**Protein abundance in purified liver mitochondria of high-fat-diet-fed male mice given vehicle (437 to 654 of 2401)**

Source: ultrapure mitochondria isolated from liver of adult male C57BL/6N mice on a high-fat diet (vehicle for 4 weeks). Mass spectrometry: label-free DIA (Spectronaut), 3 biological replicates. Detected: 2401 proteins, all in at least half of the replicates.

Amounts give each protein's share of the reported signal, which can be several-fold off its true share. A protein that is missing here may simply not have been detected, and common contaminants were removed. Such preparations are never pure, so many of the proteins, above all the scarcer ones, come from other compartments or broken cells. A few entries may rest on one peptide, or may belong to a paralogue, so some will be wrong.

437. L2hgdh [0.037%]
438. Dhrs1 [0.037%]
439. Rpl17 [0.036%]
440. Ctsb [0.036%]
441. Mtx1 [0.036%]
442. Timm50 [0.036%]
443. Mecr [0.036%]
444. Sec61b [0.036%]
445. Pdia5 [0.036%]
446. Rpl28 [0.036%]
447. Atp5mj [0.036%]
448. Amt [0.036%]
449. Stoml2 [0.036%]
450. Ganab [0.036%]
451. H2ac4/H2ac6/H2ac7/… [0.035%]
452. Apool [0.035%]
453. Serpinc1 [0.035%]
454. Acot4 [0.035%]
455. Idh3g [0.035%]
456. Glrx5 [0.035%]
457. Fkbp2 [0.035%]
458. Timm9 [0.035%]
459. Atad1 [0.034%]
460. Pex11a [0.034%]
461. Ndufa9 [0.034%]
462. Cyp2a12 [0.034%]
463. Mocs1 [0.034%]
464. Gcsh [0.034%]
465. Vdac3 [0.034%]
466. Cyp2c70 [0.034%]
467. Mogs [0.034%]
468. Mix23 [0.034%]
469. Rpl4 [0.033%]
470. Calm1/Calm2/Calm3 [0.033%]
471. Ndufv3 [0.033%]
472. Acadsb [0.033%]
473. Nit2 [0.033%]
474. Mug2 [0.033%]
475. Opa1 [0.033%]
476. Mup14 [0.033%]
477. Manf [0.033%]
478. Acot8 [0.033%]
479. Rpl3 [0.033%]
480. Rpl13a [0.033%]
481. Synj2bp [0.032%]
482. Gal3st4 [0.032%]
483. Apoo [0.032%]
484. Acad10 [0.032%]
485. Nat8f2 [0.032%]
486. Slc35a3 [0.031%]
487. Rpl22 [0.031%]
488. Cyp3a13 [0.031%]
489. Pmpcb [0.031%]
490. Ebp [0.031%]
491. Pex11g [0.03%]
492. Rpl35a [0.03%]
493. Cyp2d26 [0.03%]
494. Akr7a2 [0.03%]
495. Crat [0.03%]
496. H2bc7/H2bc14/H2bc3/… [0.03%]
497. Hspa1l [0.03%]
498. Fahd2a [0.029%]
499. Apoa1 [0.029%]
500. Cyp2c23 [0.029%]
501. Rpl15 [0.029%]
502. Gfer [0.029%]
503. Rmdn1 [0.029%]
504. Rpl31 [0.029%]
505. Cyb5b [0.029%]
506. Txn2 [0.029%]
507. Rbp4 [0.029%]
508. Clpp [0.029%]
509. mt-Nd3 [0.029%]
510. Fga [0.029%]
511. Ptrh2 [0.029%]
512. Atp1a1 [0.028%]
513. Timm44 [0.028%]
514. Gstm1 [0.028%]
515. Nipsnap3b [0.028%]
516. Poldip2 [0.028%]
517. Hsd17b13 [0.028%]
518. Ssr4 [0.028%]
519. Bcl2l13 [0.028%]
520. Rab7a [0.028%]
521. Mtx2 [0.028%]
522. Fdxr [0.028%]
523. Gfm1 [0.028%]
524. Dhtkd1 [0.028%]
525. Ctsz [0.027%]
526. Lgals9 [0.027%]
527. Anp32b [0.027%]
528. Them4 [0.027%]
529. Ugt1a6b [0.027%]
530. Cyp4v2 [0.027%]
531. Dnajc11 [0.027%]
532. Pdha2 [0.027%]
533. Nherf1 [0.027%]
534. Serpina1d [0.027%]
535. Slc25a42 [0.027%]
536. Dglucy [0.027%]
537. Rpl9 [0.027%]
538. Erp44 [0.027%]
539. Ndufb4 [0.026%]
540. Lypla1 [0.026%]
541. Gapdh [0.026%]
542. Ahcy [0.026%]
543. Ttr [0.026%]
544. H6pd [0.026%]
545. Mup3 [0.026%]
546. Rmdn2 [0.026%]
547. Hba-a1 [0.026%]
548. Mup20 [0.026%]
549. Acp6 [0.026%]
550. Pzp [0.026%]
551. Pmpca [0.026%]
552. Atp5a1 [0.026%]
553. Coa3 [0.025%]
554. Rgn [0.025%]
555. Fmo1 [0.025%]
556. Ociad2 [0.025%]
557. Slc25a21 [0.025%]
558. Sec63 [0.025%]
559. B2m [0.025%]
560. Pcbd2 [0.025%]
561. Hpd [0.025%]
562. Macrod1 [0.025%]
563. Comt [0.024%]
564. Acot2 [0.024%]
565. Ces2e [0.024%]
566. Lman2 [0.024%]
567. Txnrd2 [0.024%]
568. Taco1 [0.024%]
569. Ndrg2 [0.024%]
570. Cnpy2 [0.024%]
571. Tomm22 [0.024%]
572. Pex6 [0.024%]
573. Atp2a2 [0.024%]
574. Qdpr [0.024%]
575. Pth2 [0.024%]
576. Gls2 [0.024%]
577. Mrps34 [0.024%]
578. Tmem14c [0.024%]
579. Ndufb1 [0.023%]
580. Rpl38 [0.023%]
581. Pex26 [0.023%]
582. Txndc5 [0.023%]
583. Serpina1a/Serpina1c [0.023%]
584. Ctsh [0.023%]
585. Ces2g [0.023%]
586. Cisd3 [0.023%]
587. Ndufa6 [0.023%]
588. Gc [0.023%]
589. Prdx4 [0.023%]
590. Mrrf [0.023%]
591. Acsf3 [0.023%]
592. Pex3 [0.022%]
593. Tmem256 [0.022%]
594. Irgm1 [0.022%]
595. Timm10 [0.022%]
596. Fkbp8 [0.022%]
597. Hsd17b12 [0.022%]
598. Rpl36 [0.022%]
599. Mlec [0.022%]
600. Sugct [0.022%]
601. Coasy [0.022%]
602. Mtch1 [0.022%]
603. Rplp1 [0.022%]
604. Iscu [0.021%]
605. Pex16 [0.021%]
606. Gcat [0.021%]
607. Nfs1 [0.021%]
608. Nit1 [0.021%]
609. Kgd4 [0.02%]
610. Fgg [0.02%]
611. Rpl24 [0.02%]
612. Hsd17b2 [0.02%]
613. Yars2 [0.02%]
614. Pex11b [0.02%]
615. Ugt3a1 [0.02%]
616. Rpl29 [0.02%]
617. Aldh1a1 [0.02%]
618. Acta2/Actg2 [0.02%]
619. Tmem126a [0.02%]
620. Tmed10 [0.02%]
621. Sec61g [0.02%]
622. Idh3b [0.02%]
623. Apoc1 [0.02%]
624. Eef2 [0.02%]
625. Acss3 [0.019%]
626. Rtn4ip1 [0.019%]
627. Faah [0.019%]
628. Sord [0.019%]
629. Slc25a45 [0.019%]
630. Vamp4 [0.019%]
631. Hsp90ab1 [0.019%]
632. Ssbp1 [0.019%]
633. Nomo1 [0.019%]
634. Mmab [0.019%]
635. Scarb2 [0.019%]
636. Rpl23 [0.019%]
637. Opa3 [0.019%]
638. Pitrm1 [0.018%]
639. Gstp1 [0.018%]
640. Tmco1 [0.018%]
641. Mettl7a1 [0.018%]
642. Park7 [0.018%]
643. Ostc [0.018%]
644. Slc37a4 [0.018%]
645. Cyp4a12a [0.018%]
646. C3 [0.018%]
647. Naxd [0.018%]
648. Ugt1a9 [0.018%]
649. Tsfm [0.018%]
650. Rab5c [0.017%]
651. Rhot1 [0.017%]
652. Afg3l2 [0.017%]
653. Dad1 [0.017%]
654. Glod4 [0.017%]